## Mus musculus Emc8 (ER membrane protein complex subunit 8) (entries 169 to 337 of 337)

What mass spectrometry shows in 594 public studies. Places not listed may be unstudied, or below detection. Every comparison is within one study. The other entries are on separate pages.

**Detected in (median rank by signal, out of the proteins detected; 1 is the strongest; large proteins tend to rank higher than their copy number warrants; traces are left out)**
bone marrow: rank 2300 of 6200 (3 studies, 1600 to 2600)
mast cells: rank 2400 of 6600 (1 study)
spleen: rank 2500 of 7000 (10 studies, middle half 2300 to 2800)
calvarial osteoblasts: rank 2000 of 4800 (1 study)
intestine: rank 2600 of 7600 (3 studies, 2600 to 3000)
lens fiber cells: rank 1400 of 2400 (1 study)
MEF cells: rank 2100 of 5100 (1 study)
diaphragm: rank 2300 of 6100 (1 study)
aorta: rank 1900 of 4000 (4 studies, 1200 to 2100)
Hoxb8-derived neutrophils: rank 1900 of 3900 (1 study)
activated T cells: rank 1400 of 2300 (1 study)
spinal cord: rank 2200 of 5400 (2 studies, 1900 to 2400)
cytotoxic T cells: rank 2400 of 6600 (5 studies, 2100 to 2900)
liver: rank 2100 of 5100 (76 studies, middle half 1700 to 2500)
stomach: rank 2600 of 7700 (3 studies, 2300 to 3600)
spinal cord neural stem cells: rank 2200 of 5400 (1 study)
cortico-hippocampal neurons: rank 1900 of 3800 (1 study)
thalamus: rank 2800 of 8800 (1 study)
immortalized macrophages: rank 1800 of 3400 (2 studies, 1200 to 2300)
pancreatic islets: rank 2600 of 7200 (4 studies, 2200 to 3600)
germinal vesicle oocytes: rank 1900 of 3800 (2 studies, 1000 to 2800)
large intestine: rank 2600 of 7300 (1 study)
preCFU-E bone marrow progenitors: rank 2100 of 4400 (1 study)
dentate gyrus granule cell layer: rank 1900 of 3700 (1 study)
cortical neurons (Mus musculus with West Nile virus): rank 2200 of 4800 (1 study)
lung: rank 2500 of 6300 (15 studies, middle half 2100 to 3000)
hypothalamus: rank 2500 of 6300 (5 studies, 1800 to 2800)
colon: rank 2200 of 4800 (7 studies, 1200 to 2400)
jejunum: rank 2700 of 6700 (2 studies, 2000 to 3300)
preMegE bone marrow progenitors: rank 2100 of 4200 (1 study)
reprogrammed hepatocytes: rank 2000 of 3800 (1 study)
sciatic nerve: rank 2700 of 6700 (4 studies, 2200 to 2900)
brain: rank 2500 of 5800 (31 studies, middle half 2000 to 3200)
marginal zone B cells: rank 2300 of 4900 (1 study)
splenic marginal zone B cells: rank 2300 of 4900 (1 study)
lung tumor: rank 2300 of 5000 (2 studies, 2000 to 2600)
bone marrow pro/pre-B cells: rank 2100 of 4200 (1 study)
T cells: rank 2600 of 6100 (3 studies, 2200 to 3100)
lymph node fibroblastic reticular cells: rank 1700 of 2800 (1 study)
small intestine: rank 2600 of 6000 (2 studies, 2200 to 3000)
bone marrow neutrophils: rank 2100 of 3700 (2 studies, 1700 to 2400)
lymph node T cells: rank 2800 of 7000 (1 study)
CLU177 cells: rank 2200 of 4100 (1 study)
lung neutrophils: rank 2100 of 3800 (1 study)
cortex: rank 2800 of 6700 (1 study)
cerebral cortex: rank 2400 of 5000 (13 studies, middle half 2100 to 2800)
small intestine epithelium: rank 2300 of 4200 (2 studies, 1700 to 2800)
ventral tegmental area: rank 2000 of 3200 (1 study)
leukemia stem cells: rank 2700 of 6100 (2 studies, 2400 to 3100)
peritoneal mast cells: rank 2400 of 4700 (1 study)
skeletal muscle: rank 2200 of 3800 (8 studies, middle half 2100 to 2500)
C2C12 cells: rank 3000 of 7200 (1 study)
Th2 cells: rank 3000 of 7200 (2 studies, 1400 to 4600)
muscle-tendon junction: rank 2100 of 3400 (1 study)
muscle stem cells: rank 2700 of 5900 (2 studies, 2100 to 3400)
heart: rank 2400 of 4500 (18 studies, middle half 2000 to 2700)
hippocampus: rank 2600 of 5300 (22 studies, middle half 2200 to 2800)
circle of Willis: rank 2300 of 4000 (1 study)
round spermatids: rank 2800 of 6100 (2 studies, 2700 to 2900)
right ventricle: rank 2500 of 4900 (3 studies, 1900 to 2900)
tendon: rank 2200 of 3600 (1 study)
spleen T cells: rank 2100 of 3300 (1 study)
bone marrow inflammatory monocytes: rank 3000 of 6700 (1 study)
kidney: rank 2800 of 5800 (19 studies, middle half 2200 to 3400)
podocytes: rank 2700 of 5500 (2 studies, 2200 to 3300)
activated B cells: rank 3300 of 7800 (2 studies)
frontal cortex: rank 2500 of 4200 (1 study)
glomeruli: rank 3700 of 9700 (1 study)
lung adenocarcinoma cells: rank 2800 of 5500 (1 study)
blood basophils: rank 2300 of 3700 (1 study)
activated CD4+ T cells: rank 2600 of 4600 (2 studies, 2400 to 2900)
forebrain: rank 3400 of 7600 (1 study)
prefrontal cortex: rank 2900 of 5600 (4 studies, 2300 to 2900)
forearm bone: rank 3100 of 6400 (1 study)
right atrium: rank 2900 of 5500 (2 studies)
olfactory bulb: rank 2400 of 3600 (1 study)
peritoneal exudate cells: rank 2700 of 4700 (1 study)
left atrium: rank 2900 of 5300 (2 studies, 2800 to 2900)
left ventricle: rank 2800 of 4900 (4 studies, 1900 to 3100)
heart left ventricle: rank 2600 of 4200 (3 studies, 1800 to 2900)
mesangial cells: rank 2400 of 3500 (1 study)
femur: rank 3200 of 6200 (1 study)
Th17 cells: rank 3200 of 6000 (1 study)
nucleus pulposus: rank 2800 of 4300 (1 study)
spleen B cells: rank 3200 of 5900 (2 studies, 2900 to 3600)
corpus callosum: rank 3000 of 5100 (2 studies, 2500 to 3500)
pelvis: rank 3300 of 6100 (1 study)
quadriceps muscle: rank 2900 of 4700 (2 studies, 2700 to 3100)
submandibular gland: rank 2700 of 3900 (1 study)
preosteoclasts: rank 3200 of 5600 (1 study)
soleus muscle: rank 3100 of 5000 (3 studies, 2400 to 3100)
cecum: rank 2900 of 4200 (1 study)
cardiomyocytes: rank 3400 of 5800 (2 studies, 3000 to 3800)
cancer-associated fibroblasts: rank 3400 of 5500 (1 study)
B cells: rank 3700 of 6800 (2 studies, 2800 to 4700)
striatum: rank 3500 of 5700 (5 studies, 2600 to 4200)
ileum: rank 3700 of 6100 (1 study)
E0771 cells: rank 3800 of 6000 (1 study)
distal colon: rank 3800 of 6000 (1 study)
proximal colon: rank 4000 of 5900 (1 study)

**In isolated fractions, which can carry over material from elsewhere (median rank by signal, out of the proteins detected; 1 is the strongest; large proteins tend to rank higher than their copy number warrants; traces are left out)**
B16-F10 cells, protein aggregates: rank 120 of 1400 (1 study)
GT1-7 cells, mitochondria: rank 230 of 3400 (1 study)
stem cells, chromatin: rank 350 of 4300 (1 study)
adipocytes, extracellular vesicles: rank 280 of 1800 (1 study)
neocortex, polysomes: rank 310 of 2000 (1 study)
embryonic stem cells, chromatin: rank 660 of 7900 (1 study)
J774 macrophages, light membranes: rank 520 of 3100 (1 study)
lung, extracellular vesicles: rank 530 of 2600 (1 study)
GT1-7 cells, light organelle pellet: rank 740 of 3500 (1 study)
neocortex, 80S ribosomes: rank 600 of 2200 (1 study)
small intestinal epithelial cells, membranes: rank 1000 of 6400 (1 study)
brain microvessels, microvascular fragments: rank 1200 of 9100 (1 study)
kidney, extracted fraction: rank 660 of 2300 (1 study)
mesothelial cells, membranes: rank 1100 of 6000 (1 study)
embryonic stem cells, cytosol: rank 880 of 3300 (1 study)
retina photoreceptor segments, photoreceptor segments: rank 880 of 3000 (1 study)
bone marrow, membranes: rank 1500 of 8500 (1 study)
pluripotent stem cells, chromatin: rank 1500 of 5600 (1 study)
embryonic stem cells, nucleus: rank 1500 of 5400 (2 studies, 1200 to 1800)
cortical neuron soma, soma: rank 1600 of 5800 (1 study)
liver, nuclear extract: rank 1700 of 6500 (1 study)
kidney, nuclear extract: rank 2100 of 7200 (1 study)

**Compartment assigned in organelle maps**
endoplasmic reticulum: cortical neurons

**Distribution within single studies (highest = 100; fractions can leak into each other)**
gonadal adipose tissue 100, subcutaneous white adipose tissue 78, kidney 53, small intestine 49, down to lung 37
fractions of 4T1 cells: 2800 g pellet 100, blebbisomes 94, large extracellular vesicles 30, motile vesicles 30, down to small extracellular vesicles 8

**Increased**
anti-CD40 + IL-4 (40 h) vs naive — B cells purified from lymph nodes of adult C57BL/6 mice — 1.6-fold (n=3)
anti-IgM (40 h) vs naive — B cells purified from lymph nodes of adult C57BL/6 mice — 1.8-fold (n=3)
anti-IgM + anti-CD40 (40 h) vs naive — B cells purified from lymph nodes of adult C57BL/6 mice — 1.8-fold (n=3)
anti-IgM + anti-CD40 + IL-4 (40 h) vs naive — B cells purified from lymph nodes of adult C57BL/6 mice — 1.6-fold (n=3)
anti-IgM + IL-4 (40 h) vs naive — B cells purified from lymph nodes of adult C57BL/6 mice — 1.6-fold (n=3)
CD3/CD28 activation for 24 h vs non-stimulated, empty vector — primary CD4+ T cells from mice transduced with an empty vector — 1.5-fold (n=4)
CD3/CD28 activation for 48 h vs non-stimulated, empty vector — primary CD4+ T cells from mice transduced with an empty vector — 1.8-fold (n=4)
Ant2 knockout vs wild type — CD8 T cells from spleen of mice — quantified only in Ant2 knockout (n=5)
CD3/CD28 stimulation for 48 h vs not stimulated, Foxk1 knockout — CD8+ T cells from wild-type mice — 1.6-fold (n=4)
24 h of epiblast-like cell induction vs untreated — mouse embryonic stem cells (E14TG2a) differentiated towards epiblast-like cells — 1.8-fold (n=4)
48 h of epiblast-like cell induction vs untreated — mouse embryonic stem cells (E14TG2a) differentiated towards epiblast-like cells — 2.4-fold (n=4)
72 h of epiblast-like cell induction vs untreated — mouse embryonic stem cells (E14TG2a) differentiated towards epiblast-like cells — 1.9-fold (n=4)
serum/LIF steady state vs 2iL ground state — mouse E14Tg2a embryonic stem cells — 1.5-fold (n=3)
epiblast-like stem cells (72 h) vs 2iL ground state — mouse E14Tg2a embryonic stem cells — 1.9-fold (n=3)
2iL to serum/LIF for 1 day vs 2iL — mouse E14Tg2a embryonic stem cells — 1.7-fold (n=3)
2iL to serum/LIF for 3 days vs 2iL — mouse E14Tg2a embryonic stem cells — 1.7-fold (n=3)
2iL to serum/LIF for 7 days vs 2iL — mouse E14Tg2a embryonic stem cells — 1.7-fold (n=3)
Klhl13 and Dusp9 heterozygous deletion vs XX wild type — female 1.8 XX mouse embryonic stem cells — 1.5-fold (n=6)
epiblast-like cells (48 h differentiation) vs naive embryonic stem cells, both wild type — epiblast-like cells differentiated for 48 h from mouse J1 embryonic stem cells vs naive mouse J1 embryonic stem cells cultured in 2i/LIF — 1.7-fold (n=3)
Mettl9 knockout vs wild type — neural stem cells differentiated in culture from mouse E14 embryonic stem cells — 1.7-fold (n=3)
valinomycin with oleic acid vs valinomycin alone — mouse NIH-3T3 fibroblasts — quantified only in Valinomycin + oleic acid (n=3)
postnatal day 15 vs day 10 — oocytes isolated from mouse ovaries — 1.6-fold (n=6)
24 h 2D culture of primary hepatocytes vs whole liver — primary hepatocytes isolated from liver of adult male C57BL/6NTac mice and 2D-cultured vs liver of adult male C57BL/6NTac mice — 5.6-fold (n=8)

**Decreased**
high-fat diet vs regular chow diet, 3 months — aorta of Ldlr-deficient mice — 2.7-fold (n=4)
mTOR inhibitor (5 days) vs normal E4.5 — single pre-implantation mouse embryos — 1.5-fold (n=4)
Compound 27 Elovl1 inhibitor (7 days) vs vehicle — membrane fraction of bone marrow cells from INR leukemic mice co-cultured with bone marrow endothelial cells — 5.3-fold (n=3)
high-fat diet vs normal chow diet — interscapular brown adipose tissue of mice — 1.3-fold (n=4)
Emc3 knockout vs floxed control — brown adipose tissue of mice — 2.3-fold (n=3)

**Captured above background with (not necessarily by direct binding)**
FZD4-BioID pull-down vs GFP-BioID pull-down — streptavidin pull-downs of V5-FZD4-BioID from mouse bEnd.3 brain endothelial cells vs streptavidin pull-downs of GFP-BioID from mouse bEnd.3 brain endothelial cells — 8.4-fold (n=2)
TUBA4A pull-down vs GFP alone — affinity pull-downs from cultured mouse cells — 2.1-fold (n=8)
Morc3-3xFLAG pull-down vs untagged control pull-down — anti-FLAG pull-downs from crosslinked chromatin of mouse embryonic stem cells — 3.5-fold (n=3)
APEX2-CCNF biotinylation with biotin-phenol vs without biotin-phenol — streptavidin pull-downs from mouse N2a cells stably expressing myc-APEX2-CCNF — 2.3-fold (n=3)

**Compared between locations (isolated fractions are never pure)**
MoVes vs small EVs — extracellular vesicles from mouse 4T1 breast cancer cells — 4-fold higher (n=3)
brain capillary fraction vs whole brain lysate — Mus musculus — 1.6-fold higher (n=4)
isolated brain endothelial cells vs full brain tissue — Mus musculus — 1.8-fold higher (n=4)
kidney vs liver, ZT10 — Mus musculus nuclear extract — 1.9-fold lower (n=3)
lobule layer 8 vs lobule layer 1 — hepatocytes sorted by CD73 and E-cadherin from mouse liver — 1.8-fold lower (n=5)
lung vs kidney — Mus musculus — 1.6-fold lower (n=3)
lung vs liver, ZT10 — Mus musculus nuclear extract — 1.8-fold lower (n=3)
pDC vs cDC1 — Mus musculus — 2-fold higher (n=4)
pDC vs cDC2 — Mus musculus — 5-fold higher (n=4)
outer nuclear layer vs photoreceptor segments, in control mice — Mus musculus — 3.5-fold lower (n=6)
thymus vs spleen — Mus musculus — 1.6-fold higher (n=3)

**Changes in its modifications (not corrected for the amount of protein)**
S100 phosphorylation (O70378): pilocarpine-induced status epilepticus vs mock treatment, both 24 h after, diazepam given to both — hippocampus of adult male C57BL/6N mice — 1.4-fold higher (n=4)